# Nitrososphaera viennensis NVIE_013000 – SnoaL-like domain-containing protein

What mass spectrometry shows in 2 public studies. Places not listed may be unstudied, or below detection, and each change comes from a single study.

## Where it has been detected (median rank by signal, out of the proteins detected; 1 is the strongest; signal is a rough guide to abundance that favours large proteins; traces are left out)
- cultured cells; rank 340 of 1100 (2 studies, 66 to 620)

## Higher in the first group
- Nitrososphaera viennensis strain EN76 cultures | 0 mM vs 0.25 mM inorganic carbon, with pyruvate | 9.1-fold (n=5)
- Nitrososphaera viennensis strain EN76 cultures | 0.1 mM vs 0.25 mM inorganic carbon, with pyruvate | 4.7-fold (n=5)